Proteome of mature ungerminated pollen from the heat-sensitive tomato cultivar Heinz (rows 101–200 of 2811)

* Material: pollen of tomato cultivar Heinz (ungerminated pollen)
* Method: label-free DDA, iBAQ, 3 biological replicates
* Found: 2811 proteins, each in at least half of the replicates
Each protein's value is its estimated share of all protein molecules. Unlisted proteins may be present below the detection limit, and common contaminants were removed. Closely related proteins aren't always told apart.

101. Solyc06g005150.3.1ascorbateperoxidase – Solyc06g005150.3.1 ascorbate peroxidase — 0.21%
102. C2E21_4039 – Solyc01g111760.4.1 Vacuolar ATP synthase subunit B (AHRD V3.3 *** A0A2P6TTB9_CHLSO) from Chlorella sorokiniana — 0.21%
103. Q7XTK1 – Solyc08g062920.3.1 elongation factor 2 from Oryza sativa — 0.21%
104. LOC105052579 – Solyc01g100320.3.1 Disulfide-isomerase-like protein (AHRD V3.3 *** B3TLY7_ELAGV) from Elaeis guineensis — 0.21%
105. T459_28669 – Solyc06g011280.3.1 Elongation factor 1-gamma (AHRD V3.3 *** A0A2G2YHE8_CAPAN) from Capsicum annuum — 0.21%
106. BVC80_8939g12 – Solyc05g012420.5.1 14-3-3 protein (AHRD V3.11 *** tr from Macleaya cordata — 0.21%
107. Solyc05g008600.3.1ripeningregulatedprote – Solyc05g008600.3.1 ripening regulated protein (DDTFR6/A) — 0.21%
108. RPS13 – Solyc05g051000.3.1 40S ribosomal protein S13 (AHRD V3.3 *** A0A2I0X2R1_9ASPA) from Dendrobium catenatum — 0.2%
109. DM860_004753 – Solyc02g082830.3.1 Phosphoserine aminotransferase (AHRD V3.3 *** A0A328DLJ5_9ASTE) from Cuscuta australis — 0.2%
110. Q201Z4 – Solyc04g080850.3.1 Thioredoxin (AHRD V3.3 *** Q201Z4_9SOLN) from Solanum lycopersicum — 0.2%
111. T459_24665 – Solyc10g006070.3.1 40S ribosomal protein S8 (AHRD V3.3 *-* A0A2G2YIY9_CAPAN) from Capsicum annuum — 0.2%
112. Solyc12g055800.3.1vacuolarH+-ATPase.1 – Solyc12g055800.3.1 vacuolar H+-ATPase .1 — 0.2%
113. A0A2G3D0S9 – Solyc06g069090.3.1 40S ribosomal protein S7 (AHRD V3.3 *-* A0A2G3D0S9_CAPCH) — 0.2%
114. CT0861_00845 – Solyc06g075810.3.1 NADH-ubiquinone oxidoreductase subunit (AHRD V3.3 *** A0A166XFE7_9PEZI) from Colletotrichum tofieldiae — 0.2%
115. A0A1Y1HUA2 – Solyc09g075150.3.1 60S ribosomal protein L22 (AHRD V3.3 *** A0A1Y1HUA2_KLENI) from Klebsormidium nitens — 0.2%
116. Solyc04g051720.3.1Unknownprotein – Solyc04g051720.3.1 Unknown protein — 0.2%
117. Q10LN7 – Solyc01g099900.4.1 60S ribosomal protein L18, putative, expressed (AHRD V3.3 *** Q10LN7_ORYSJ) from Oryza sativa — 0.2%
118. Solyc03g070390.3.1Alpha-1 – Solyc03g070390.3.1 Alpha-1,4-glucan-protein synthase [udp-forming].1 — 0.19%
119. CTI12_AA405340 – Solyc04g081880.4.1 DNA/RNA-binding protein Alba-like protein (AHRD V3.3 *-* A0A2U1M9H1_ARTAN) from Artemisia annua — 0.19%
120. LOC105047626 – Solyc12g044720.2.1 60S ribosomal protein L28 (AHRD V3.3 *** B3TLS3_ELAGV) from Elaeis guineensis — 0.19%
121. A0A2P6TCF4 – Solyc11g072860.2.1 Histone H4 (AHRD V3.3 *-* F2E7L1_HORVV) from Chlorella sorokiniana — 0.18%
122. nemdh – Solyc03g115990.3.1 Malate dehydrogenase (AHRD V3.3 *** O48906_MEDSA) from Medicago sativa — 0.18%
123. A0A2G3DFT1 – Solyc01g066360.3.1 Pectinesterase (AHRD V3.3 *** A0A2G3DFT1_CAPCH) — 0.18%
124. KFL_001040130 – Solyc01g099830.3.1 60S ribosomal protein L22 (AHRD V3.3 *** A0A1Y1HUA2_KLENI) from Klebsormidium nitens — 0.18%
125. BVC80_9099g164 – Solyc06g008260.3.1 Ribosomal protein L14 (AHRD V3.3 *** A0A200PVX1_9MAGN) from Macleaya cordata — 0.18%
126. T459_07792 – Solyc09g090140.5.1 Malate dehydrogenase (AHRD V3.11 *** tr from Capsicum annuum — 0.18%
127. CQW23_04465 – Solyc03g031520.5.1 DNA-directed RNA polymerase subunit beta (AHRD V3.11 *-* tr from Capsicum baccatum — 0.18%
128. Solyc07g016150.4.1ripeningregulatedprote – Solyc07g016150.4.1 ripening regulated protein DDTFR10 — 0.17%
129. T459_03016 – Solyc01g073740.4.1 Citrate synthase (AHRD V3.3 *** A0A2G3ALM4_CAPAN) from Capsicum annuum — 0.17%
130. Solyc09g011800.3.1PA.1 – Solyc09g011800.3.1 PA.1 — 0.17%
131. CQW23_21676 – Solyc09g057670.3.1 Peptidylprolyl isomerase (AHRD V3.3 *** A0A2G2VYT9_CAPBA) from Capsicum baccatum — 0.17%
132. T459_03938 – Solyc08g008340.4.1 Nucleoside diphosphate kinase (AHRD V3.3 *** A0A2G3AP96_CAPAN) from Capsicum annuum — 0.17%
133. BVC80_1543g254 – Solyc12g099260.2.1 Citrate synthase-like (AHRD V3.3 *** A0A200R252_9MAGN) from Macleaya cordata — 0.17%
134. Solyc05g014470.3.1glyceraldehyde3-phosph – Solyc05g014470.3.1 glyceraldehyde 3-phosphate dehydrogenase — 0.17%
135. CQW23_29527 – Solyc12g099480.2.1 UDP-glucuronic acid decarboxylase 4 (AHRD V3.3 *** A0A2G2VJP5_CAPBA) from Capsicum baccatum — 0.17%
136. Solyc08g082820.4.1TOMBIPGRBCTomatoBiP(bi – Solyc08g082820.4.1 TOMBIPGRBC Tomato BiP (binding protein)/grp78 — 0.17%
137. A0A2G3D4C4 – Solyc10g052660.5.1 40S ribosomal protein S25 (AHRD V3.11 *-* tr — 0.17%
138. A0A2G3BMF7 – Solyc12g011000.2.1 Citrate synthase (AHRD V3.3 *** A0A2G3BMF7_CAPCH) — 0.17%
139. F4IGR3 – Solyc11g067100.2.1 60S acidic ribosomal protein family (AHRD V3.3 *-* F4IGR3_ARATH),Pfam:PF00428 from Arabidopsis thaliana — 0.16%
140. LOC108994195 – Solyc03g115110.4.1 ATP synthase subunit gamma (AHRD V3.3 *** A0A2I4EZN6_9ROSI) from Juglans regia — 0.16%
141. A0A2G3AM54 – Solyc08g007140.4.1 60S ribosomal protein L37a (AHRD V3.3 *** A0A2G3AM54_CAPAN) from Capsicum annuum — 0.16%
142. A0A2G2Z8V1 – Solyc01g094560.5.1 60S ribosomal protein L36 (AHRD V3.11 *-* tr from Capsicum annuum — 0.16%
143. A0A1U8GXA4 – Solyc06g005390.1.1 Histone H2B (AHRD V3.3 *** A0A1U8GXA4_CAPAN) from Capsicum annuum — 0.16%
144. Solyc01g105810.4.1GDPdissociationinhibit – Solyc01g105810.4.1 GDP dissociation inhibitor — 0.16%
145. Solyc01g099770.3.1meloidogyne-inducedgia – Solyc01g099770.3.1 meloidogyne-induced giant cell protein DB141 — 0.16%
146. BVC80_1485g29 – Solyc03g082920.4.1 Heat shock protein 70 family (AHRD V3.3 *** A0A200QNK9_9MAGN) from Macleaya cordata — 0.16%
147. A0A2G3AT45 – Solyc03g160700.1.1 Calpain-type cysteine protease DEK1 (AHRD V3.11 *-* tr — 0.15%, seen in 2 of 3
148. A0A2G3BVF2 – Solyc01g107760.5.1 Cysteine proteinase RD21a (AHRD V3.11 *** tr — 0.15%
149. A0A2G3DIR8 – Solyc01g068530.3.1 40S ribosomal protein S16 (AHRD V3.3 *** A0A2G3DIR8_CAPCH) — 0.15%
150. A0A2G2WHB8 – Solyc02g070340.3.1 40S ribosomal protein S4 (AHRD V3.3 *** A0A2G2WHB8_CAPBA) from Capsicum baccatum — 0.15%
151. A0A2G2Z7S9 – Solyc06g082670.3.1 60S ribosomal protein L10 (AHRD V3.3 *** A0A2G2Z7S9_CAPAN) from Capsicum annuum — 0.15%
152. Solyc05g005490.4.1carbonicanhydrase – Solyc05g005490.4.1 carbonic anhydrase — 0.15%
153. CQW23_21037 – Solyc09g009390.3.1 Monodehydroascorbate reductase (AHRD V3.3 *** A0A2G2VWV8_CAPBA) from Capsicum baccatum — 0.15%
154. T459_25303 – Solyc10g086760.2.1 Tubulin beta chain (AHRD V3.3 *** A0A1U8EHY4_CAPAN) from Capsicum annuum — 0.15%
155. T459_15476 – Solyc05g054810.5.1 60S ribosomal protein L35 (AHRD V3.11 *** tr from Capsicum annuum — 0.15%, seen in 2 of 3
156. At5g15320 – Solyc01g110540.3.1 ATP synthase E chain (AHRD V3.3 *** Q8GXE7_ARATH) from Arabidopsis thaliana — 0.15%, seen in 2 of 3
157. CTI12_AA279590 – Solyc02g082990.5.1 Late embryogenesis abundant protein (LEA) family protein (AHRD V3.11 *** tr from Artemisia annua — 0.15%
158. A0A2G3C3U1 – Solyc06g008680.3.1 Major pollen allergen Ole e 6 (AHRD V3.3 *** A0A2G3C3U1_CAPCH) — 0.15%
159. A0A2G2XQH2 – Solyc01g087120.3.1 ATP synthase subunit O, mitochondrial (AHRD V3.3 *** A0A2G2XQH2_CAPBA) from Capsicum baccatum — 0.15%
160. T459_09985 – Solyc03g019780.4.1 40S ribosomal protein SA (AHRD V3.3 *** A0A1U8G5B2_CAPAN) from Capsicum annuum — 0.15%
161. Solyc04g074910.3.140SribosomalproteinS.1 – Solyc04g074910.3.1 40S ribosomal protein S.1 — 0.15%
162. BVC80_1737g12 – Solyc07g052350.3.1 Aconitate hydratase (AHRD V3.3 *** A0A200Q7Z0_9MAGN) from Macleaya cordata — 0.15%
163. T459_23664 – Solyc09g048990.4.1 V-type proton ATPase subunit E (AHRD V3.3 *** A0A1U8E225_CAPAN) from Capsicum annuum — 0.15%
164. A0A2K3LB43 – Solyc09g008800.3.1 60S ribosomal protein l24-like (AHRD V3.3 *** A0A2K3LB43_TRIPR) from Trifolium pratense — 0.14%
165. CQW23_22293 – Solyc09g075120.3.1 UDP-glucuronic acid decarboxylase 4 (AHRD V3.3 *** A0A2G2W0G3_CAPBA) from Capsicum baccatum — 0.14%
166. CQW23_31199 – Solyc03g097900.3.1 40S ribosomal protein S3a (AHRD V3.3 *** A0A2G2V880_CAPBA) from Capsicum baccatum — 0.14%
167. CQW23_05939 – Solyc02g088690.5.1 UDP-glucose 6-dehydrogenase (AHRD V3.11 *** tr from Capsicum baccatum — 0.14%
168. Solyc01g005620.3.1oxoglutarate/malatetra – Solyc01g005620.3.1 oxoglutarate/malate translocator — 0.14%
169. Q75G91 – Solyc07g041310.3.1 40S ribosomal protein S3, putative, expressed (AHRD V3.3 *** Q75G91_ORYSJ) from Oryza sativa — 0.14%
170. CQW23_19349 – Solyc08g066360.3.1 Malic enzyme (AHRD V3.3 *** A0A2G2W5J3_CAPBA) from Capsicum baccatum — 0.14%
171. T459_17586 – Solyc12g040510.2.1 Guanine nucleotide-binding protein subunit beta-like protein (AHRD V3.3 *** A0A1U8FJH9_CAPAN) from Capsicum annuum — 0.13%
172. Solyc08g066170.3.1earlynodulin-93-like(A – Solyc08g066170.3.1 early nodulin-93-like (AHRD V3.3 *** XP_019070841.1) — 0.13%, seen in 2 of 3
173. Solyc01g111170.3.1cyclophilin – Solyc01g111170.3.1 cyclophilin — 0.13%
174. L195_g004884 – Solyc03g118020.3.1 Nuclease domain-containing protein 1-like (AHRD V3.3 *** A0A2K3NZ95_TRIPR) from Trifolium pratense — 0.13%
175. A0A2G3AWT5 – Solyc01g100380.4.1 Calreticulin (AHRD V3.3 *** A0A2G3AWT5_CAPCH) — 0.13%
176. T459_32428 – Solyc12g042650.2.1 40S ribosomal protein S12 (AHRD V3.3 *** A0A1U8DVK6_CAPAN) from Capsicum annuum — 0.13%
177. A0A1U8EPE0 – Solyc01g010540.3.1 40S ribosomal protein S9 (AHRD V3.3 *** A0A1U8EPE0_CAPAN) from Capsicum annuum — 0.13%
178. A0A1B3TP38 – Solyc06g074670.4.1 UDP-apiose/UDP-xylose synthase (AHRD V3.3 *** A0A1B3TP38_SPIPO) from Spirodela polyrhiza — 0.13%
179. A0A2G3B4E8 – Solyc12g095760.2.1 Pyrophosphate--fructose 6-phosphate 1-phosphotransferase subunit alpha (AHRD V3.3 *** A0A2G3B4E8_CAPCH) — 0.13%
180. A0A2G3AX04 – Solyc12g096700.2.1 60S ribosomal protein L9 (AHRD V3.3 *** A0A2G3AX04_CAPCH) — 0.13%
181. CQW23_25005 – Solyc10g078760.2.1 Late embryogenesis abundant protein (AHRD V3.3 *** A0A2G2VWE8_CAPBA) from Capsicum baccatum — 0.13%, seen in 2 of 3
182. A0A1U8E2F1 – Solyc12g006830.2.1 Histone H2A (AHRD V3.3 *** A0A1U8E2F1_CAPAN) from Capsicum annuum — 0.13%
183. BVC80_8989g32 – Solyc03g119820.1.1 Oleosin (AHRD V3.3 *** A0A200Q8I2_9MAGN) from Macleaya cordata — 0.13%
184. CQW23_05965 – Solyc01g105060.3.1 3-hydroxyacyl-[acyl-carrier-protein] dehydratase FabZ (AHRD V3.3 *** A0A2G2X231_CAPBA) from Capsicum baccatum — 0.13%
185. O65852 – Solyc08g077920.3.1 Isocitrate dehydrogenase from Nicotiana tabacum — 0.13%
186. Solyc06g083790.3.1succinylCoAligasebetas – Solyc06g083790.3.1 succinyl CoA ligase beta subunit — 0.13%
187. Solyc09g008280.2.1S-adenosyl-L-methionin – Solyc09g008280.2.1 S-adenosyl-L-methionine synthetase Z24743 — 0.13%
188. BVRB_2g047840 – Solyc07g032740.4.1 Aspartate aminotransferase (AHRD V3.3 *** A0A0J8BGE0_BETVU) from Beta vulgaris — 0.13%
189. Solyc05g023800.3.1Ranprotein/TC4protein1 – Solyc05g023800.3.1 Ran protein/TC4 protein 1 — 0.12%
190. CQW23_08544 – Solyc04g008810.3.1 40S ribosomal protein S26 (AHRD V3.3 *-* A0A2G2X986_CAPBA) from Capsicum baccatum — 0.12%
191. T459_26871 – Solyc05g009530.3.1 Dihydrolipoamide acetyltransferase component of pyruvate dehydrogenase complex (AHRD V3.3 *** A0A1U8EIE7_CAPAN) from Capsicum annuum — 0.12%
192. CQW23_23699 – Solyc10g011900.3.1 Desiccation protectant protein Lea14-like protein (AHRD V3.3 *** A0A2G2VSN8_CAPBA) from Capsicum baccatum — 0.12%
193. Solyc12g055760.2.1ATPsynthasesubunitepsi – Solyc12g055760.2.1 ATP synthase subunit epsilon, mitochondrial (AHRD V3.3 *** A0A2G3B3J0_CAPCH) — 0.12%
194. Q5XPX5 – Solyc04g071260.3.1 Actin (AHRD V3.3 *** Q5XPX5_SACOF) from Saccharum officinarum — 0.12%, seen in 2 of 3
195. T459_11824 – Solyc03g044010.4.1 Mitochondrial outer membrane protein porin 2 (AHRD V3.3 *** A0A1U8GMQ6_CAPAN) from Capsicum annuum — 0.12%
196. A0A2G3D6Q0 – Solyc02g082000.3.1 40S ribosomal protein S15 (AHRD V3.3 *** A0A2G3D6Q0_CAPCH) — 0.12%
197. T459_26163 – Solyc10g083570.3.1 Fructose-bisphosphate aldolase (AHRD V3.3 *** A0A1U8EHW1_CAPAN) from Capsicum annuum — 0.12%
198. Solyc03g031483.1.1Fruit-specificprotein( – Solyc03g031483.1.1 Fruit-specific protein (AHRD V3.3 -** FSPM_SOLLC) — 0.12%
199. Solyc01g056310.3.1anther-specificLAT51 – Solyc01g056310.3.1 anther-specific LAT51 — 0.12%
200. MQD19.19 – Solyc02g078500.2.1 Aluminum induced protein with YGL and LRDR motifs (AHRD V3.3 *** Q9FG81_ARATH) from Arabidopsis thaliana — 0.12%